Title: braG Branched-chain amino acid ABC transporter, ATP-binding protein, Pseudomonas putida

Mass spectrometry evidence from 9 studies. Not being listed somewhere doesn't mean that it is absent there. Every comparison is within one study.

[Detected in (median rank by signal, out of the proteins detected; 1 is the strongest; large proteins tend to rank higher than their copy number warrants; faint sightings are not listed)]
• cultured cells [rank 1100 of 1900 (8 studies, middle half 1000 to 1200)]

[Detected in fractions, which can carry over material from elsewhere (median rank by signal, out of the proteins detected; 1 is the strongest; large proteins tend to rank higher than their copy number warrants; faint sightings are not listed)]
• cultured cells, membranes [rank 480 of 2400 (1 study)]

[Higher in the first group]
• acetate vs glucose as carbon source [Pseudomonas putida KT2440 wild-type strain cultures]: 3.8-fold (n=3)

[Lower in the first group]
• 2-aminoethylphosphonate as sole phosphorus source vs low phosphate [membrane-enriched fraction of cultured Pseudomonas putida BIRD-1 ΔaepXVW mutant cells]: 1.9-fold (n=3)
• p-coumarate added to D-alanine and L-malate vs D-alanine and L-malate alone [engineered Pseudomonas putida KT2440 strain grown in M9 minimal medium]: 1.7-fold (n=3)
• isoprenol vs no isoprenol [Pseudomonas putida KT2440 strain HGL0496 cultured in M9 glucose medium]: 1.6-fold (n=3)
• isoprenol vs no isoprenol [Pseudomonas putida KT2440 strain HGL0500 cultured in M9 glucose medium]: 1.6-fold (n=3)
• isoprenol vs no isoprenol [Pseudomonas putida KT2440 strain HGL0638 cultured in M9 glucose medium]: 1.8-fold (n=3)
• isoprenol vs no isoprenol [Pseudomonas putida KT2440 strain HGL0640 cultured in M9 glucose medium]: 2-fold (n=3)
• 24 h vs 8 h in deepwell plates [Pseudomonas putida KT2440 engineered strain 2595]: 2.1-fold (n=3)
• 48 h vs 8 h in deepwell plates [Pseudomonas putida KT2440 engineered strain 2595]: 2.7-fold (n=3)
• 24 h vs 8 h in tubes [Pseudomonas putida KT2440 engineered strain 2595]: 8.3-fold (n=3)